**Cdo1 Cysteine dioxygenase type 1, Rattus norvegicus [P21816]**

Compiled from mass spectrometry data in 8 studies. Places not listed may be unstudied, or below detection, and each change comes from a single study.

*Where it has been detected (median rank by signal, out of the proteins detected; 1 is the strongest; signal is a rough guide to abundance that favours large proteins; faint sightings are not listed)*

• cortical neurons [no. 1400 of 4700 (1 study)]
• liver [no. 1600 of 3700 (7 studies, 1100 to 4200)]

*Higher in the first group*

• high-dose disulfiram vs control diet, in liver of adult male Sprague-Dawley rats fed a standard diet: 1.5x (n=8)

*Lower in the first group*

• ZSF1 obese HFpEF vs WKY control, in liver of rats: 2.5x (n=5)